Cytoskeleton-associated protein 2 (Ckap2), Mus musculus

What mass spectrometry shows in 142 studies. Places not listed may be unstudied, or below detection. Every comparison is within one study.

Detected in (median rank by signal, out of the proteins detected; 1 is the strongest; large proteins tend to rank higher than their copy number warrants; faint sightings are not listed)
MH22a cells  #1000 of 6300 (1 study)
ML-1 cells  #1200 of 7000 (1 study)
CLU177 cells  #960 of 4100 (1 study)
round spermatids  #1300 of 7000 (1 study)
spermatocytes  #1500 of 7000 (1 study)
Th17 cells  #1400 of 6000 (1 study)
CGR8 cells  #1400 of 6000 (1 study)
spermatogonia  #1400 of 5900 (2 studies, 1300 to 1500)
blastocyst  #1400 of 5100 (2 studies, 1200 to 1600)
mini-oocytes  #1700 of 6000 (1 study)
late 2-cell embryo  #1600 of 5200 (2 studies, 1300 to 1900)
muscle stem cells  #1900 of 6900 (1 study)
MII oocytes  #1700 of 5200 (2 studies, 1400 to 1900)
LLC cells  #1700 of 5500 (1 study)
late 1-cell embryo  #1800 of 5200 (2 studies, 1400 to 2300)
T-cell blasts  #1700 of 4100 (1 study)
B16-F10 cells  #2300 of 7400 (1 study)
NIH-3T3 cells  #2200 of 6200 (4 studies, 1500 to 4500)
Neuro-2a cells  #2400 of 6900 (3 studies, 1900 to 2400)
embryonic stem cells  #2100 of 5100 (22 studies, middle half 1500 to 2400)
gastruloids  #2100 of 5000 (1 study)
E0771 cells  #2300 of 6000 (1 study)
lung adenocarcinoma cells  #2200 of 5500 (1 study)
pluripotent stem cells  #2500 of 7000 (1 study)
primary myoblasts  #2300 of 6000 (1 study)
induced regulatory T cells  #1900 of 3800 (1 study)
full-grown oocytes  #2000 of 4200 (1 study)
CT26 cells  #1500 of 2100 (1 study)
Th2 cells  #2800 of 7200 (2 studies, 2700 to 2900)
oocytes  #2200 of 3700 (1 study)
Hepa 1-6 cells  #2800 of 6100 (2 studies, 1500 to 4100)
embryo head  #3100 of 7400 (1 study)
neural stem cells  #2900 of 6000 (2 studies, 2100 to 3700)
Ba/F3 cells  #2800 of 5700 (1 study)
lung fibroblasts  #3200 of 7100 (1 study)
MutuDC cells  #3000 of 6400 (1 study)
blood progenitor cells  #3500 of 8300 (1 study)
pancreatic cancer organoids  #2800 of 5100 (1 study)
embryo  #2900 of 5400 (2 studies, 2200 to 3600)
spinal cord stem cell cultures  #2800 of 4900 (1 study)
retinal progenitor cells  #2800 of 4700 (1 study)
embryonic fibroblasts  #3300 of 6500 (15 studies, middle half 2700 to 3800)
hepatoma cells  #3800 of 8600 (1 study)
bEnd.3 cells  #3100 of 5600 (1 study)
colon epithelial cells  #2900 of 4700 (1 study)
bone marrow-derived macrophages  #3700 of 7800 (1 study)
MEF cells  #3100 of 5100 (1 study)
lymph node T cells  #3600 of 7000 (1 study)
NSC-34 cells  #3400 of 6300 (1 study)
BV-2 cells  #3400 of 6100 (2 studies, 2600 to 4100)
mIMCD-3 cells  #3200 of 5100 (2 studies, 3000 to 3500)
spinal cord neural stem cells  #3300 of 5400 (1 study)
tenocytes  #3600 of 6200 (1 study)
bone marrow inflammatory monocytes  #3900 of 6700 (1 study)
CD8+ T cells  #4000 of 7000 (6 studies, 3500 to 4800)
B16 cells  #3600 of 5600 (1 study)
head  #3800 of 5800 (1 study)
podocytes  #4300 of 7400 (1 study)
fibroblasts  #4000 of 6400 (2 studies, 3100 to 4900)
testis  #4300 of 7200 (5 studies, 3300 to 4900)
cytotoxic T cells  #4200 of 6800 (3 studies, 4200 to 4400)
T cells  #4300 of 6800 (2 studies, 4200 to 4400)
spleen  #4800 of 8300 (2 studies, 4500 to 5100)
J774A.1 cells  #4100 of 5900 (1 study)
posterior presomitic mesoderm  #4700 of 7400 (1 study)
cortical astrocytes  #4500 of 6500 (1 study)
somites  #4800 of 7500 (1 study)
anterior presomitic mesoderm  #5000 of 7500 (1 study)
IMG microglial cells  #5600 of 8100 (1 study)

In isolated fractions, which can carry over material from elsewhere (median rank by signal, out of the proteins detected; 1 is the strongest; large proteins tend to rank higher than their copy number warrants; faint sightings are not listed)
embryonic stem cells, acid-extracted histones  #190 of 1200 (1 study)
embryonic stem cells, mitotic chromosomes  #400 of 3100 (1 study)
embryonic stem cells, nucleus  #560 of 4900 (2 studies, 300 to 820)
pluripotent stem cells, chromatin  #680 of 5600 (1 study)
pachytene/diplotene/diakinesis spermatocytes, chromatin  #420 of 2000 (1 study)
embryonic stem cells, chromatin  #690 of 4200 (3 studies, 530 to 2200)
stem cells, chromatin  #1000 of 4600 (1 study)
C2C12 cells, nucleus  #1500 of 5800 (1 study)

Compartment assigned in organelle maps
nuclear chromatin (UniProt gives cytoplasm and cytoskeleton)  E14TG2a cells
chromatin (UniProt gives cytoplasm and cytoskeleton)  E14TG2a cells

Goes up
primary B cells from mouse lymph nodes; activated vs naive: quantified only in Activated control (n=3)
B cells purified from lymph nodes of adult C57BL/6 mice; anti-CD40 + IL-4 (40 h) vs naive: quantified only in CD40 + IL-4 (n=3)
B cells purified from lymph nodes of adult C57BL/6 mice; anti-IgM (40 h) vs naive: quantified only in IgM (n=3)
B cells purified from lymph nodes of adult C57BL/6 mice; anti-IgM + anti-CD40 (40 h) vs naive: quantified only in IgM + CD40 (n=3)
B cells purified from lymph nodes of adult C57BL/6 mice; anti-IgM + anti-CD40 + IL-4 (40 h) vs naive: quantified only in IgM + CD40 + IL-4 (n=3)
B cells purified from lymph nodes of adult C57BL/6 mice; anti-IgM + IL-4 (40 h) vs naive: quantified only in IgM + IL-4 (n=3)
blastocysts from C57BL/6J female x PWK/PhJ male mice, cultured in vitro from 8-cell embryos vs full-grown oocytes of C57BL/6J female mice; blastocyst vs full-grown oocyte: 5.3× (n=2)
mouse C3H10T1/2 cells; Acly shRNA knockdown vs control: 1.6× (n=3)
activated OT-1 CD8 T cells expanded in culture from mouse lymph nodes, fixed and sorted by cell cycle phase; late G1 (high phospho-Rb) vs G0/early G1 (low phospho-Rb): 1.8× (n=3)
activated OT-1 CD8 T cells expanded in culture from mouse lymph nodes, fixed and sorted by cell cycle phase; S phase vs late G1 phase: 1.5× (n=3)
activated OT-1 CD8 T cells expanded in culture from mouse lymph nodes, fixed and sorted by cell cycle phase; G2 and M phase vs late G1 phase: 2.2× (n=3)
CD8+ T cells from wild-type mice; CD3/CD28 stimulation for 48 h vs not stimulated, Foxk1 knockout: quantified only in KO 48 h (n=4)
cultured mouse cells with mutant ZNG1 vs cultured mouse cells with wild-type ZNG1; ZNG1 mutant vs wild type, both with Beng50: 3.1× (n=4)
mouse embryonic fibroblasts and early iPSC colonies during reprogramming with Yamanaka factors; CYLD-deficient vs wild-type, day 4 of reprogramming: 1.6× (n=3)
mouse E14Tg2a embryonic stem cells; 2iL to serum/LIF for 1 day vs 2iL: 1.6× (n=3)
epiblast-like cells differentiated for 48 h from mouse J1 embryonic stem cells vs naive mouse J1 embryonic stem cells cultured in 2i/LIF; epiblast-like cells (48 h differentiation) vs naive embryonic stem cells, both wild type: 2.2× (n=3)
intestinal epithelial cells isolated from the colon of mice; wild-type Citrobacter rodentium infection vs uninfected: 2.5× (n=2)
quiescent primary lung fibroblasts from mice, grown to confluence in culture; 450 mOsm/l medium vs 350 mOsm/l control, both at 37 °C: 1.9× (n=2)
mouse MBEC4 brain microvascular endothelial cells; GCN2iB vs DMSO, in low arginine medium: 1.6× (n=3)
mouse embryonic fibroblast (MEF) cells; osmotic stress (sucrose 450 mosm/L, 24 h) vs control medium, both mock transfected: 2.5× (n=5)
mouse embryonic fibroblast (MEF) cells; osmotic stress (sucrose 450 mosm/L, 24 h) vs control medium, both Bpgm knockdown: 2.8× (n=5)
allograft tumors of mouse melanoma cells grown in C57BL/6 mice; Ndufs4 knockout vs non-targeting control: 1.6× (n=4)
mouse MH22a hepatoma cells; tirapazamine-resistant subline (kept in 5 µM tirapazamine) vs parental line: 1.5× (n=3)
oocyte-like cells (mini-oocytes) induced in culture from mouse embryonic stem cells vs fully grown oocytes collected from ovaries of mice; 4F mini-oocytes (day 21) vs in vivo fully grown oocytes: 1.8× (n=3)
mouse NIH-3T3 fibroblasts; valinomycin with oleic acid vs valinomycin alone: quantified only in Valinomycin + oleic acid (n=3)
mouse NIH3T3 fibroblasts, fixed and sorted by cell cycle phase; G2 and M phase vs G1 phase: 2.8× (n=4)
oocytes isolated from mouse ovaries; postnatal day 21 vs day 15: 2.3× (n=6)
cultured NG2-positive pericytes from mouse skin; siRNA knockdown vs negative control siRNA: 1.7× (n=3)
murine T cells; hypoxia vs normoxia, wild type: 2× (n=4)

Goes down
splenic CD23+ B cells from mice, purified and stimulated in vitro; TLR9 ligand added vs none, in wild-type B cells stimulated with anti-IgM and anti-CD40: 1.5× (n=4)
splenic CD23+ B cells from mice, purified and stimulated in vitro; TLR9 ligand added vs none, in Rock1 knockout B cells stimulated with anti-IgM and anti-CD40: 1.7× (n=4)
mouse Ba/F3 cells expressing FLT3-ITD with the insertion in the juxtamembrane domain; quizartinib (24 h) vs untreated: 1.9× (n=4)
single pre-implantation mouse embryos; FOXO inhibitor vs none, both with L-carnitine under mTOR inhibitor for 2 days: 2.5× (n=4)
single pre-implantation mouse embryos; FOXO inhibitor vs none, both with L-carnitine under mTOR inhibitor for 5 days: quantified only in 5 d mTORi + carnitine (n=5)
mouse CD8 T cells activated and expanded in culture for 8 days; SGC-0946 vs DMSO: 1.7× (n=4)
mouse E14 embryonic stem cells; mTOR inhibitor (48 h) vs untreated: 1.6× (n=3)
mouse EPP2 pancreatic cancer cells with doxycycline-induced Cas9; Ctu1 knockout vs control, both with 50 nM rapamycin: 1.5× (n=5)
mouse EPP2 pancreatic cancer cells with doxycycline-induced Cas9; Elp3 knockout vs control, both with 50 nM rapamycin: 1.6× (n=5)
mouse embryonic stem cell-derived gastruloids; 96 h vs 0 h: 1.8× (n=3)
mouse embryonic stem cell-derived gastruloids; 120 h vs 0 h: 1.5× (n=3)
mouse embryonic stem cell-derived gastruloids; 72 h vs 0 h: 2.9× (n=3)
quiescent primary lung fibroblasts from mice, grown to confluence in culture; 32 °C vs 37 °C, both in 350 mOsm/l medium: 2.4× (n=2)
cultured primary mouse mast cells; IgE, IL-4 and IL-33 vs untreated: 2.4× (n=4)
NIH3T3 mouse fibroblast stable clones expressing human Erk1; day 3 vs day 1 after plating, wild-type Erk1: 2.5× (n=3)
NIH3T3 mouse fibroblast stable clones expressing human Erk1; day 3 vs day 1 after plating, Erk1 R84H: 2.7× (n=3)
oocytes isolated from mouse ovaries; postnatal day 15 vs day 10: 1.9× (n=6)
sorted male germ cells from mouse testis; round spermatids vs late diplotene spermatocytes: 2.5× (n=3)
spleen of C57BL/6J mice; 4 weeks vs 1 week of age: 3.3× (n=10)
splenic B cells from adult C57BL/6J mice; fluvastatin pre-treatment vs none, both LPS + IL-4 in cholesterol-free medium: 3× (n=4)
testes of postnatal day 14 mice; Stra8-Cre Rnu11 (U11 snRNA) knockout vs control: 1.6× (n=3)

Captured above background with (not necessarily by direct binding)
ChIP pull-downs of crosslinked chromatin from mouse R1E embryonic stem cells; TRF2 ChIP vs IgG ChIP: 3.8× (n=4)
streptavidin pull-downs from biotin-labelled mouse IMCD3 cells; cilia-targeted BioID2 vs BioID2 alone, both wild type: 3.6× (n=6, technical repeats)

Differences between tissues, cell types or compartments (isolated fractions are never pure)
FACS-sorted cells from mouse embryonic stem cell-derived gastruloids; RFP-positive vs reporter-negative cells: 2× lower (n=3)
mouse neural stem cells; nucleus vs whole cell input: 1.8× higher (n=4)
mouse neural stem cells; nucleus vs cytosol: 1.6× higher (n=4)
Mus musculus T-cell blasts; TIS vs parental cell lysate: quantified only in CD4 T cells (n=3)

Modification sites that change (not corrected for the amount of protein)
T561 phosphorylation (Q3V1H1): mouse embryonic stem cells (E14TG2a) differentiated towards epiblast-like cells; 72 h of epiblast-like cell induction vs untreated: 3.4× lower (n=4)
T561 phosphorylation (Q3V1H1): mouse NIH3T3 cell clones stably expressing human Erk1; day 3 vs day 1 after plating, Erk1 R84H: 3.6× lower (n=3)
T603 phosphorylation (Q3V1H1): quiescent primary lung fibroblasts from mice, grown to confluence in culture; 450 mOsm/l medium vs 350 mOsm/l control, both at 37 °C: 4.1× lower (n=2)
T603 phosphorylation (Q3V1H1): quiescent primary lung fibroblasts from mice, grown to confluence in culture; 32 °C vs 37 °C, both in 350 mOsm/l medium: 4.4× lower (n=2)
Y174 phosphotyrosine (Q3V1H1): mouse NMuMG mammary epithelial cells stably expressing the indicated construct; Fgfr2 lacking exon 18 vs full-length Fgfr2: 5.2× lower (n=3)
Y175 phosphotyrosine (Q3V1H1): mouse NMuMG mammary epithelial cells stably expressing the indicated construct; Fgfr2 lacking exon 18 vs full-length Fgfr2: 4.4× lower (n=3)